== 15-Deoxy-delta12,14-prostaglandin J2 ==

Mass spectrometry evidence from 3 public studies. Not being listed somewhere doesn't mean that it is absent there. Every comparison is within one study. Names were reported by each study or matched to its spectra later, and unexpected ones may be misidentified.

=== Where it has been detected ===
- kidney cortex (Mus musculus) — 1 study
- colon (Mus musculus) — 1 study
- colon (Rattus norvegicus) — 1 study

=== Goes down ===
- tumor-adjacent normal colon of male F344 Pirc rats | naproxen vs control diet | 6.4× (n=6)
- tumor-adjacent normal colon of male F344 Pirc rats | EPA-FFA vs control diet | 6.2× (n=7)
- tumor-adjacent normal colon of male F344 Pirc rats | high-dose TP-252 vs control diet | 2.8× (n=7)
- tumor-adjacent normal colon of male F344 Pirc rats | high-dose TP-252 plus naproxen vs control diet | 9.2× (n=7)